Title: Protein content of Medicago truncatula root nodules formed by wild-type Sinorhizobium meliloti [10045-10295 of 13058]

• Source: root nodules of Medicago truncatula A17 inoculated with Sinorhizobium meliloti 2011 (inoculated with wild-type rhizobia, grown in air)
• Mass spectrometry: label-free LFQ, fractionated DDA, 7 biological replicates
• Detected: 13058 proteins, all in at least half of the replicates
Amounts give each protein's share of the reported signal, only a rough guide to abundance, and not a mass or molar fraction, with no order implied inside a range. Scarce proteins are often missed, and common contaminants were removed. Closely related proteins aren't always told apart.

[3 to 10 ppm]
11405225 (DNA topoisomerase 2) from Medicago truncatula; 11405546 (Peptide/nitrate transporter) from Medicago truncatula; 11405610 (GDSL-like lipase/acylhydrolase) from Medicago truncatula; 11406449 (Nuclear inhibitor of protein phosphatase) from Medicago truncatula; 11406689 (RNA helicase) from Medicago truncatula; 11406792 (30S ribosomal protein S13) from Medicago truncatula; 11407204 (Pre-rRNA-processing protein TSR2, motif protein) from Medicago truncatula; 11407636 (KRI1-like protein) from Medicago truncatula; 11408979 (Disease resistance protein (TIR-NBS-LRR class)) from Medicago truncatula; 11409101 (Transmembrane protein, putative) from Medicago truncatula; 11410067 (Chromatin-remodeling complex ATPase chain, putative) from Medicago truncatula; 11410637 (Disease resistance protein RGA4) from Medicago truncatula; 11410679 (Plant/MNJ7-17 protein, putative) from Medicago truncatula; 11411164 (Putative transcription elognation factor Eaf) from Medicago truncatula; 11411258 (Mediator of RNA polymerase II transcription subunit 10) from Medicago truncatula; 11411854 (Pre-rRNA-processing esf1-like protein) from Medicago truncatula; 11413431 (Eyes absent-like protein) from Medicago truncatula; 11414020 (Chromatin modification-related protein Eaf7) from Medicago truncatula; 11416307 (Endoplasmic reticulum-based factor for assembly of V-ATPase) from Medicago truncatula; 11417575 (DNA-binding SAP) from Medicago truncatula; 11417873 (Putative pyridoxal 5-phosphate synthase (Glutamine hydrolyzing)) from Medicago truncatula; 11418555 (Kinesin-like calmodulin-binding protein) from Medicago truncatula; 11420029 (Putative Rab-GTPase-TBC domain-containing protein) from Medicago truncatula; 11421160 (Cell division control-like protein) from Medicago truncatula; 11421841 (MID1-complementing activity-like protein) from Medicago truncatula; 11422141 (Putative ribonuclease T(2)) from Medicago truncatula.
11422363 (Aspartyl aminopeptidase-like protein, putative) from Medicago truncatula; 11422497 (Disease resistance protein (TIR-NBS-LRR class)) from Medicago truncatula; 11422719 (Heat shock protein DnaJ with TPR protein) from Medicago truncatula; 11423464 (Flagellar basal body rod protein) from Medicago truncatula; 11428104 (Branched chain alpha-keto acid dehydrogenase E1 beta subunit) from Medicago truncatula; 11428187 (Carboxy-terminal region remorin) from Medicago truncatula; 11428804 (Pathogenesis-related thaumatin family protein) from Medicago truncatula; 11428916 (Calcineurin-like metallo-phosphoesterase superfamily protein) from Medicago truncatula; 11429020 (Putative dihydrofolate reductase) from Medicago truncatula; 11429447 (C2H2-like zinc finger protein, putative) from Medicago truncatula; 11430649 (Phosphatidate phosphatase LPIN3-like protein) from Medicago truncatula; 11430875 (NADH dehydrogenase [ubiquinone] 1 alpha subcomplex subunit 12) from Medicago truncatula; 11431407 (NOL1/NOP2/sun family RNA methylase, putative) from Medicago truncatula; 11431423 (RBR-type E3 ubiquitin transferase) from Medicago truncatula; 11431731 (Peptide-N-acetylglucosaminyltransferase) from Medicago truncatula; 11432319 (HXXXD-type acyl-transferase family protein) from Medicago truncatula; 11436325 (Calcineurin-like phosphoesterase superfamily protein) from Medicago truncatula; 11436354 (F-box and wd40 domain protein, putative) from Medicago truncatula; 11436512 (Ectonucleotide pyrophosphatase/phosphodiesterase) from Medicago truncatula; 11436832 (Cox19-like CHCH family protein) from Medicago truncatula; 11438845 (Amidohydrolase family protein) from Medicago truncatula; 11438868 (Putative tetratricopeptide-like helical domain-containing protein) from Medicago truncatula; 11438979 (Esterase/lipase/thioesterase family protein) from Medicago truncatula; 11439115 (DNA primase) from Medicago truncatula; 11439149 (Aldo/keto reductase family oxidoreductase) from Medicago truncatula; 11439278 (LRR receptor-like kinase) from Medicago truncatula.
11440551 (ERD (Early-responsive to dehydration stress) family protein) from Medicago truncatula; 11441440 (Uncharacterized protein) from Medicago truncatula; 11441490 (LRR receptor-like kinase family protein) from Medicago truncatula; 11441546 (Prolyl 4-hydroxylase alpha-like protein) from Medicago truncatula; 11441778 (Xyloglucan endotransglucosylase/hydrolase) from Medicago truncatula; 11442166 (MYB-like transcription factor family protein) from Medicago truncatula; 11442855 (Putative B30.2/SPRY domain, concanavalin A-like lectin/glucanase domain-containing protein) from Medicago truncatula; 11443519 (Pollen protein Ole E I-like protein) from Medicago truncatula; 11445193 (DNA polymerase epsilon catalytic subunit) from Medicago truncatula; 11445287 (Sulfotransferase) from Medicago truncatula; 25479756 (Phloem protein) from Medicago truncatula; 25480543 (Maltose excess protein) from Medicago truncatula; 25481544 (Transcription initiation factor TFIID subunit) from Medicago truncatula; 25481576 (Transcription initiation factor TFIID subunit-like protein) from Medicago truncatula; 25481858 (Transmembrane protein, putative) from Medicago truncatula; 25482447 (Wound-responsive family protein) from Medicago truncatula; 25482585 (Receptor kinase TMK1-like protein) from Medicago truncatula; 25484307 (Transcriptional regulator superman protein) from Medicago truncatula; 25484361 (Oxidation resistance-like protein) from Medicago truncatula; 25484396 (Meprin and TRAF (MATH)-like domain protein) from Medicago truncatula; 25484626 (TPX2 (Targeting protein for Xklp2) family protein) from Medicago truncatula; 25484780 (Putative F-box domain, leucine-rich repeat domain, L domain-containing protein) from Medicago truncatula; 25485018 (NAC transcription factor-like protein) from Medicago truncatula; 25485585 (Germin-like protein) from Medicago truncatula; 25486000 (Uncharacterized protein) from Medicago truncatula; 25486880 (DEAD-box ATP-dependent RNA helicase) from Medicago truncatula.
25487530 (Serine/Threonine kinase family protein) from Medicago truncatula; 25488013 (Vacuolar cation/proton exchanger) from Medicago truncatula; 25489019 (Cytochrome C oxidase assembly protein CtaG/COX11) from Medicago truncatula; 25489103 (30S ribosomal protein S10) from Medicago truncatula; 25489469 (Putative ribosomal protein L31) from Medicago truncatula; 25489742 (Putative ribosomal protein S8e/ribosomal biogenesis NSA2) from Medicago truncatula; 25490447 (Flavonoid hydroxylase) from Medicago truncatula; 25490663 (HVA22-like protein) from Medicago truncatula; 25491224 (Nuclear protein) from Medicago truncatula; 25491332 (Putative Zinc finger, RanBP2-type) from Medicago truncatula; 25491409 (Putative cyanobacterial aminoacyl-tRNA synthetase, CAAD domain, protein CURVATURE THYLAKOID 1) from Medicago truncatula; 25491724 (Peroxidase) from Medicago truncatula; 25491951 (Uncharacterized protein) from Medicago truncatula; 25492811 (Receptor-like kinase) from Medicago truncatula; 25492868 (Glucan endo-1,3-beta-glucosidase) from Medicago truncatula; 25492875 (Proteasome maturation factor UMP1 family protein) from Medicago truncatula; 25493045 (Peroxidase) from Medicago truncatula; 25493208 (60 kDa inner membrane protein) from Medicago truncatula; 25493349 (DNA polymerase delta subunit 4) from Medicago truncatula; 25494274 (Putative UDP-glucuronate 4-epimerase) from Medicago truncatula; 25495019 (OSBP(Oxysterol-binding protein)-related protein 1C) from Medicago truncatula; 25495269 (Receptor-like kinase plant) from Medicago truncatula; 25495648 (Alpha/beta superfamily hydrolase) from Medicago truncatula; 25495703 (Alpha/beta hydrolase fold protein) from Medicago truncatula; 25497195 (Gibberellin receptor GID1, putative) from Medicago truncatula; 25497551 (NLI interacting factor-like phosphatase) from Medicago truncatula.
25497554 (Methylesterase) from Medicago truncatula; 25499512 (Mal D 1-associated protein) from Medicago truncatula; 25499834 (Allene oxide cyclase) from Medicago truncatula; 25499987 (Oxygen-evolving enhancer protein) from Medicago truncatula; 25500177 (Stress-induced protein, putative) from Medicago truncatula; 25501020 (Uncharacterized protein) from Medicago truncatula; 25501138 (Chlorophyll(Ide) B reductase, putative) from Medicago truncatula; 25501633 (Putative inorganic diphosphatase) from Medicago truncatula; 25501968 (Putative mitochondrial carrier protein) from Medicago truncatula; 25501975 (Putative transaldolase) from Medicago truncatula; 25502643 (Polygalacturonase inhibitor) from Medicago truncatula; A0A072TGS7 (Putative Phox domain, sorting nexin) from Medicago truncatula; A0A072TI41 (Cytochrome P450 family 90 protein) from Medicago truncatula; A0A072TNT5 (Protein DETOXIFICATION) from Medicago truncatula; A0A072U2Q8 (Putative tetratricopeptide-like helical domain-containing protein) from Medicago truncatula; A0A072UDJ9 (2OG-Fe(II) oxygenase family oxidoreductase) from Medicago truncatula; A0A072UES5 (S-acyltransferase) from Medicago truncatula; A0A072UHU9 (Disease resistance protein (TIR-NBS-LRR class), putative) from Medicago truncatula; A0A072UHY2 (Haloacid dehalogenase-like hydrolase) from Medicago truncatula; A0A072UJY6 (Interactor of constitutive active ROPs-like protein) from Medicago truncatula; A0A072UMC4 (RING/U-box protein) from Medicago truncatula; A0A072UR48 (D111/G-patch domain protein) from Medicago truncatula; A0A072USU0 (Hydroxyproline-rich glycoprotein family protein) from Medicago truncatula; A0A072UVJ0 (Flavin-containing monooxygenase) from Medicago truncatula; A0A072UZ98 (Phosphatidate cytidylyltransferase family protein) from Medicago truncatula; A0A072V380 (TRF2/HOY1 PH-like domain-containing protein) from Medicago truncatula.
A0A072V787 (Plant/F27B13-30 protein) from Medicago truncatula; A0A072V9V0 (DNA polymerase subunit Cdc27) from Medicago truncatula; A0A072VCV1 (Phototropin-2 protein) from Medicago truncatula; A0A072VG58 (Putative FAD/NAD(P)-binding domain-containing protein) from Medicago truncatula; A0A072VHS7 (DNA replication complex GINS protein PSF1) from Medicago truncatula; A0A072VI48 (Non-specific serine/threonine protein kinase) from Medicago truncatula; A0A072VJE8 (5-AMP-activated kinase-like protein, putative) from Medicago truncatula; A0A072VKJ3 (Putative chromatin regulator PHD family) from Medicago truncatula; A0A072VNR2 (Gibberellin receptor GID1c-like protein) from Medicago truncatula; A0A072VP09 (Mediator of RNA polymerase II transcription subunit 31) from Medicago truncatula; A0A072VPU6 (Putative amino acid transporter, transmembrane domain-containing protein) from Medicago truncatula; A0A072VS22 (Putative transcription factor Homobox-WOX family) from Medicago truncatula; A0A072VWX3 (PfkB family carbohydrate kinase) from Medicago truncatula; A0A072VZF2 (Uncharacterized protein) from Medicago truncatula; A2Q3J8 (CTP synthase) from Medicago truncatula; A2Q6E2 (Cryptochrome protein) from Medicago truncatula; bkdAa (putative 2-oxoisovalerate dehydrogenase alpha subunit) from Sinorhizobium meliloti; cyaA (Adenylate cyclase 1 protein) from Sinorhizobium meliloti; cyaF5 (CyaF5 adenylate cyclase) from Sinorhizobium meliloti; eryC (Putative D-erythrulose-1-phosphate dehydrogenase) from Sinorhizobium meliloti; G7IBT9 (Glycogen synthase kinase) from Medicago truncatula; G7IFM1 (LEC14B homolog) from Medicago truncatula; G7IGA8 (FPL domain-containing protein) from Medicago truncatula; G7IK84 (Nudix hydrolase-like protein) from Medicago truncatula; G7IPG0 (Putative membralin) from Medicago truncatula; G7IS39 (Phospholipid-transporting ATPase) from Medicago truncatula.
G7ITW6 (L-ascorbate oxidase-like protein) from Medicago truncatula; G7IYA5 (CCAAT-binding transcription factor) from Medicago truncatula; G7J2J5 (LRR receptor-like kinase) from Medicago truncatula; G7J770 (Sec14p-like phosphatidylinositol transfer family protein) from Medicago truncatula; G7J8B6 (Putative nucleotide-binding alpha-beta plait domain-containing protein) from Medicago truncatula; G7J8K4 (Uncharacterized protein) from Medicago truncatula; G7JRE7 (Chaperone dnaJ-like protein) from Medicago truncatula; G7JST9 (Impaired sucrose induction protein, putative) from Medicago truncatula; G7JTA1 (Choline monooxygenase) from Medicago truncatula; G7JTY2 (Homeodomain transcriptional regulator) from Medicago truncatula; G7JXH5 (Transmembrane protein, putative) from Medicago truncatula; G7JYI6 (TRAF-type zinc finger protein) from Medicago truncatula; G7K3Y9 (WAT1-related protein) from Medicago truncatula; G7K8W4 (DIS3-like exonuclease 2) from Medicago truncatula; G7KFU3 (Autophagy protein 5) from Medicago truncatula; G7KP96 (DNA (cytosine-5)-methyltransferase) from Medicago truncatula; G7KR17 (Chromosome condensation regulator RCC1 repeat protein) from Medicago truncatula; G7KWP5 (Glucan synthase-like protein) from Medicago truncatula; G7L6V5 (Putative salicylate carboxymethyltransferase) from Medicago truncatula; ggt (Putative gamma-glutamyltranspeptidase) from Sinorhizobium meliloti; gst17 (Glutathione-S-transferase) from Sinorhizobium meliloti; gst3 (Putative glutathione S-transferase) from Sinorhizobium meliloti; hemK2 (Putative modification methylase) from Sinorhizobium meliloti; I3SQA1 (DNA replication complex GINS protein SLD5) from Medicago truncatula; ID:35916160 (ABC transporter,periplasmic solute-binding protein,likely involved in transport of lysine,ectoine,and asparagine) from Sinorhizobium meliloti; ID:35919479 (hypothetical protein) from Sinorhizobium meliloti.
ID:35920622 (Transcriptional regulator,LysR family) from Sinorhizobium meliloti; ID:35921001 (hydrolase) from Sinorhizobium meliloti; ID:35921329 (hypothetical protein) from Sinorhizobium meliloti; ID:35934706 (hypothetical protein) from Sinorhizobium meliloti; ID:35934762 (hypothetical protein) from Sinorhizobium meliloti; ID:35935044 (Dihydrodipicolinate synthase) from Sinorhizobium meliloti; ID:35935068 (putative proline racemase) from Sinorhizobium meliloti; ID:35936372 (Putative sulfotransferase) from Sinorhizobium meliloti; ID:35936399 (Putative glycosyltransferase) from Sinorhizobium meliloti; ID:35936503 (hypothetical protein) from Sinorhizobium meliloti; ID:35936787 (Putative galactose ABC transporter,periplasmic solute-binding protein) from Sinorhizobium meliloti; ID:35937328 (Hypothetical protein) from Sinorhizobium meliloti; ID:35938296 (hypothetical protein) from Sinorhizobium meliloti; ID:35965966 (Transcriptional regulator) from Sinorhizobium meliloti; ID:35966225 (putative FAD-linked oxidoreductase) from Sinorhizobium meliloti; ID:35966486 (hypothetical protein) from Sinorhizobium meliloti; ID:35966572 (hypothetical protein) from Sinorhizobium meliloti; ID:35966674 (putative transmembrane protein) from Sinorhizobium meliloti; ID:35966680 (putative transmembrane protein) from Sinorhizobium meliloti; ID:35966910 (hypothetical protein) from Sinorhizobium meliloti; ID:35967204 (Putative salicylate hydroxylase) from Sinorhizobium meliloti; ID:35967777 (hypothetical protein) from Sinorhizobium meliloti; ID:35967862 (Oxidoreductase) from Sinorhizobium meliloti; ID:35968032 (Hypothetical protein) from Sinorhizobium meliloti; ID:35968488 (Dihydropyrimidine dehydrogenase family protein) from Sinorhizobium meliloti; ID:35968548 (Aminotransferase) from Sinorhizobium meliloti.
ID:35968571 (Hypothetical protein) from Sinorhizobium meliloti; ID:35968802 (putative transmembrane protein) from Sinorhizobium meliloti; ID:35968905 (putative transmembrane protein) from Sinorhizobium meliloti; ID:35969124 (Transcription regulator GntR family) from Sinorhizobium meliloti; ID:35969143 (Putative arginine ABC transporter,ATP-binding component) from Sinorhizobium meliloti; ID:35969192 (Putative aminoglycoside 3-phosphotransferase) from Sinorhizobium meliloti; ID:35973088 (Putative amidase) from Sinorhizobium meliloti; ID:35973136 (Periplasmic dipeptide transport protein precursor) from Sinorhizobium meliloti; ID:35973148 (MFS-type transport protein) from Sinorhizobium meliloti; ID:35973244 (hypothetical protein) from Sinorhizobium meliloti; ID:35973264 (Putative periplasmic binding ABC transporter) from Sinorhizobium meliloti; ID:35973275 (hypothetical protein) from Sinorhizobium meliloti; ID:35973350 (Hypothetical protein) from Sinorhizobium meliloti; ID:35973356 (Heat shock protein 15 (HSP15)) from Sinorhizobium meliloti; iolR (Putative transcriptional repressor of myo-inositol transport and catabolism genes) from Sinorhizobium meliloti; kpsF1 (Arabinose-5-phosphate isomerase) from Sinorhizobium meliloti; moaE (putative molybdopterin MPT converting factor,subunit 2 protein) from Sinorhizobium meliloti; MTR_0249s0070 (Putative transcription regulator A20-like family) from Medicago truncatula; MTR_1g112730 (Ubiquitin-conjugating enzyme E2) from Medicago truncatula; MTR_2g005870 (Ion channel POLLUX) from Medicago truncatula; MTR_2g039320 (DUF4408 domain protein) from Medicago truncatula; MTR_2g084425 (RING/FYVE/PHD zinc finger protein) from Medicago truncatula; MTR_2g090770 (Proteophosphoglycan-like protein, putative) from Medicago truncatula; MTR_3g031340 (Nodule Cysteine-Rich (NCR) secreted peptide) from Medicago truncatula; MTR_3g031770 (O-glycosyl hydrolase family 17 protein) from Medicago truncatula; MTR_3g436830 (Nodule Cysteine-Rich (NCR) secreted peptide) from Medicago truncatula.
MTR_4g019160 (Yos1-like protein) from Medicago truncatula; MTR_4g031380 (Nodule Cysteine-Rich (NCR) secreted peptide) from Medicago truncatula; MTR_4g051130 (Multifunctional fusion protein) from Medicago truncatula; MTR_4g051380 (DNA-directed RNA polymerase subunit alpha) from Medicago truncatula; MTR_5g032880 (1-aminocyclopropane-1-carboxylate oxidase) from Medicago truncatula; MTR_5g040710 (GDA1/CD39 nucleoside phosphatase family protein) from Medicago truncatula; MTR_5g087520 (KRR1 small subunit processome component) from Medicago truncatula; MTR_7g103680 (HhH-GPD base excision DNA repair family protein) from Medicago truncatula; MTR_7g110990 (Expansin) from Medicago truncatula; MTR_8g006755 (Peptidylprolyl isomerase) from Medicago truncatula; nadA (putative quinolinate synthetase A) from Sinorhizobium meliloti; nudL (Nudix hydrolase family protein) from Sinorhizobium meliloti; rhtA (RhtA rhizobactin transporter) from Sinorhizobium meliloti; rpoE6 (RNA polymerase ECF sigma factor) from Sinorhizobium meliloti; rpoE9 (RNA polymerase sigma factor,ECF subfamily protein) from Sinorhizobium meliloti; thuE (ABC transporter,periplasmic trehalose/maltose-binding protein) from Sinorhizobium meliloti; thuK (ABC trehalose/maltose transporter,ATP-binding protein) from Sinorhizobium meliloti.